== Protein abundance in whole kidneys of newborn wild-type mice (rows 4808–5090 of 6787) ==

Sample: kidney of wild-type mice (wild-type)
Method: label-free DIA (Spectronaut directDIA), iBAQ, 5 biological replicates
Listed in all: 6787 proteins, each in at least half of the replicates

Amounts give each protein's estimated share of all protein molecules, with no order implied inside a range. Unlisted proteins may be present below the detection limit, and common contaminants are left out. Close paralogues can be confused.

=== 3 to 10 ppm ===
gene_name	protein_id
Aar2	Q9D2V5
Abcc1	O35379
Abhd6	Q8R2Y0
Abt1	Q9QYL7
Acaa1b	Q8VCH0
Acat3	Q80X81
Acsm5	Q8BGA8
Adar	Q99MU3
Adat3	Q6PAT0
AI182371	A0A2I3BRQ1
Akap10	O88845
Alg3	Q8K2A8
Als2	Q920R0
Ankrd52	Q8BTI7
Aplf	Q9D842
Apobec2	Q9WV35
Arap3	Q8R5G7
Arhgef15	Q5FWH6
Arid5b	Q8BM75
Arrdc1	Q99KN1
Arsa	P50428
Atl2	Q6PA06
Atp8a1	A0A0M3HEP7
Azi2	Q9QYP6
B9d1	Q9R1S0
B9d2	Q3UK10
Bbx	Q8VBW5
Bcl10	Q9Z0H7
Bcl9	Q9D219
Bcl9l	Q67FY2
Becn1	O88597
Bok	O35425
Btbd2	E9PY28
Bud13	Q8R149
C1qa	P98086
Ca13	Q9D6N1
Camlg	P49070
Camsap3	Q80VC9
Cav2	Q9WVC3
Cbx4	O55187
Ccdc18	Q640L5
Ccdc59	Q8R2N0
Ccdc8	A0A991EPJ6
Ccm2	Q8K2Y9
Ccnt1	Q9QWV9
Cd151	O35566
Cdan1	Q8CC12
Cdh3	P10287
Cdk14	O35495
Cds1	P98191
Cemip2	Q5FWI3
Cenps	Q9D084
Cep43	Q66JX5
Cep55	Q8BT07
Chac2	Q9CQG1
Chd1l	Q9CXF7
Chd8	Q09XV5
Cln5	Q3UMW8
Cnpy3	Q9DAU1
Coq3	Q8BMS4
Creld1	Q91XD7
Cyp2j7	A0A140T8U1
Dact3	Q0PHV7
Dapk1	Q80YE7
Dcun1d3	Q8K0V2
Ddx49	Q4FZF3
Dgat1	Q9Z2A7
Dgcr8	Q9EQM6
Dhrs13	Q5SS80
Dis3l	Q8C0S1
Dmd	P11531
Dnttip1	Q99LB0
Dock5	B2RY04
Dsn1	Q9CYC5
Dst	S4R1P5
Dusp14	Q9JLY7
Egln1	Q91YE3
Engase	Q8BX80
Esf1	Q3V1V3
Esrrg	P62509
Evpl	Q9D952
Fam98c	E9PYD1
Fars2	Q99M01
Fbxl19	Q6PB97
Fbxl20	Q9CZV8
Fbxo11	Q7TPD1
Fbxw9	F8VPX2
Fhod3	Q76LL6
Fsaf1	Q8CIL4
Galnt3	P70419
Gemin2	Q9CQQ4
Gfod2	Q9CYH5
Ggcx	Q9QYC7
Gm266	A6H634
Gm45837	F7D3W5
Gnl3l	Q6PGG6
Gpam	Q61586
Gprasp2	Q8BUY8
Gpsm1	Q6IR34
Grk5	Q8VEB1
Grpel2	O88396
Gsdme	Q9Z2D3
Gtse1	Q8R080
Gucy1a2	F8VQK3
H1f6	I7HFT9
Hapln1	Q9QUP5
Hdac10	Q6P3E7
Helb	Q6NVF4
Hira	Q61666
Hoxb9	P20615
Hoxd10	P28359
Hrc	G5E8J6
Hs6st1	Q9QYK5
Ift57	Q8BXG3
Ift81	O35594
Igfbp1	P47876
Ints6l	Q8BND4
Ipo13	Q8K0C1
Irs2	P81122
Itga2	Q62469
Itm2c	Q91VK4
Kdm5b	Q80Y84
Kdsr	Q6GV12
Kmt2d	A0A0A0MQ73
Larp1b	F6U5V1
Lbp	Q61805
Limd1	Q9QXD8
Limd2	Q8BGB5
Lnx2	Q91XL2
Lrch4	Q921G6
Lrrc19	Q8BZT5
Lsm1	Q8VC85
Malt1	Q2TBA3
Map3k11	Q80XI6
Map3k21	Q8VDG6
Marchf6	Q6ZQ89
Mars2	Q499X9
Mbtd1	Q6P5G3
Mcm3ap	Q9WUU9
Mcrs1	Q3TJY1
Med20	Q9R0X0
Med21	Q9CQ39
Mef2a	Q60929
Mettl15	Q9DCL4
Mgat2	Q921V5
Micall1	Q8BGT6
Mkln1	O89050
Mphosph8	Q3TYA6
Mtcl2	E1U8D0
Mterf4	Q8BVN4
Mtif3	Q9CZD5
Mycbp2	F6SMY7
Myo19	Q5SV80
N4bp1	Q6A037
Naaladl2	A0A0N4SUJ3
Nars2	Q8BGV0
Nbea	Q9EPN1
Ncapg2	Q6DFV1
Ncs1	Q8BNY6
Ndufaf6	A2AIL4
Nfxl1	E9Q8I7
Ngrn	Q99KS2
Nhsl3	A2A7S8
Noa1	Q9JJG9
Nos3	P70313
Npr1	P18293
Nqo1	Q64669
Nr2f1	Q32NY6
Nrde2	Q80XC6
Nsd1	E9QAE4
Nsd2	Q8BVE8
Nthl1	O35980
Oas1a	P11928
Ocrl	Q6NVF0
Osbpl10	S4R1M9
Oxsm	Q9D404
Pacc1	Q9D771
Paqr5	Q9DCU0
Parvb	Q9ES46
Pdrg1	P59048
Pex7	P97865
Pgcka1	Q99K99
Phaf1	Q922R1
Phc2	Q9QWH1
Phf8	Q80TJ7
Pi4k2b	Q8CBQ5
Plcl1	Q3USB7
Pnliprp1	Q5BKQ4
Polr1h	Q791N7
Prdm11	A0A5F8MPE3
Prkab2	Q6PAM0
Prkce	P16054
Prkdc	P97313
Prr12	E9PYL2
Psen1	P49769
Ptcd2	Q8R3K3
Pusl1	A2ADA5
Q8K207	Q8K207
R3hdm1	E9Q9Q2
Rab43	Q8CG50
Rabgap1l	A6H6A9
Rad9a	Q9Z0F6
Ralgapa1	A0A2I3BRX9
Rap1gap	A2ALS5
Rapgef2	A0A0A6YWG7
Rasa3	Q60790
Reg1	P43137
Rgcc	Q9DBX1
Riok1	Q922Q2
Rpusd3	Q14AI6
Rspry1	Q8BVR6
Rtkn	Q8C6B2
Rtp4	Q9ER80
Rufy2	Q8R4C2
Sec14l1	A8Y5H7
Setd1a	E9PYH6
Shd	O88834
Sipa1l1	Q8C0T5
Sirt3	Q8R104
Sirt5	Q8K2C6
Slc22a1	O08966
Slc30a1	Q60738
Slc30a9	Q5IRJ6
Smg8	Q8VE18
Snrk	Q8VDU5
Sox17	Q61473
Spink5	Q148R4
Spp2	Q8K1I3
Ssna1	Q9JJ94
Sumf1	Q8R0F3
Surf2	P09926
Syn3	Q8JZP2
Taf2	B9EJX5
Tbc1d22b	Q80VE5
Tbc1d2b	Q3U0J8
Tbl3	Q8C4J7
Tbx3	P70324
Tcf20	Q9EPQ8
Tdp2	Q9JJX7
Telo2	Q9DC40
Tent2	Q91YI6
Thada	A8C756
Tie1	Q06806
Timm10	P62073
Timm17a	Q9Z0V8
Tlk1	Q8C0V0
Tmed5	Q9CXE7
Tmf1	B9EKI3
Tnxb	A0A5F8MPH8
Tpbg	Q9Z0L0
Tpst1	O70281
Trappc6a	Q78XR0
Triap1	Q9D8Z2
Ttc33	Q9D6K7
Uba7	Q9DBK7
Ubap1	Q8BH48
Ugt1a9	Q62452
Ugt8	Q64676
Unc5c	O08747
Uncx	O08934
Unk	Q8BL48
Upk1a	Q9D132
Usp3	Q91W36
Usp6nl	Q80XC3
Uxs1	Q91XL3
Vash1	Q8C1W1
Vasn	Q9CZT5
Vps13a	Q5H8C4
Vps37a	Q8CHS8
Vps39	Q8R5L3
Wasf1	Q8R5H6
Wdr45	Q91VM3
Wdr46	Q9Z0H1
Wdr7	Q920I9
Wdr76	A6PWY4
Wdr89	Q9D0R9
Zc3hav1	D3Z5I1
Zc3hav1l	Q8BFR1
Zdhhc6	Q9CPV7
Zhx2	Q8C0C0
Znf574	Q8BY46
Znf592	Q8BHZ4
Zwilch	G3X9Z0